Ppib Peptidyl-prolyl cis-trans isomerase, Cricetulus griseus

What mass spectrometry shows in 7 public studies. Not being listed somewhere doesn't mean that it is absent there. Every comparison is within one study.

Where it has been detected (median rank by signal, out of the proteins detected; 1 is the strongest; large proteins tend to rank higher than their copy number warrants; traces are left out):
- CHO-K1GS cells | rank 21 of 4700 (1 study)
- CHO cells | rank 63 of 1100 (1 study)
- CHO-K1 cells | rank 240 of 3000 (5 studies, 18 to 530)

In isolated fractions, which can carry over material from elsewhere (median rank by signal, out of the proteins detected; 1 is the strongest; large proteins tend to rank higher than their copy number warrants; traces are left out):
- CHO cells, culture medium | rank 27 of 1400 (1 study)

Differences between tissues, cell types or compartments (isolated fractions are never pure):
- small extracellular vesicles vs microvesicles, late death phase — Cricetulus griseus CHO-K1 cells — 5.7× higher (n=2)
- small extracellular vesicles vs soluble host cell protein, late death phase — Cricetulus griseus CHO-K1 cells — 8.1× lower (n=2)